## RAB14 (Ras-related protein Rab-14) in Gallus gallus

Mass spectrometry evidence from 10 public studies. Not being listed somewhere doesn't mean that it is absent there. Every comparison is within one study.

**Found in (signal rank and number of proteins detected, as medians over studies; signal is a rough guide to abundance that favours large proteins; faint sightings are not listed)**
- midbrain: no. 470 of 5800 (1 study)
- DF-1 cells (Gallus gallus with Infectious bursal disease virus): no. 400 of 2900 (1 study)
- brain: no. 600 of 6300 (1 study)
- DF-1 cells: no. 460 of 2800 (1 study)
- liver: no. 1000 of 5300 (1 study)
- embryonic fibroblasts: no. 700 of 2300 (1 study)
- upper beak epithelium: no. 560 of 1500 (1 study)
- egg tooth: no. 740 of 1400 (1 study)
- breast muscle: no. 870 of 1300 (1 study)
- bursa of Fabricius (Gallus gallus with Reticuloendotheliosis virus): no. 2200 of 5600 (1 study)
- DT40 cells: no. 2100 of 5100 (2 studies, 1800 to 2500)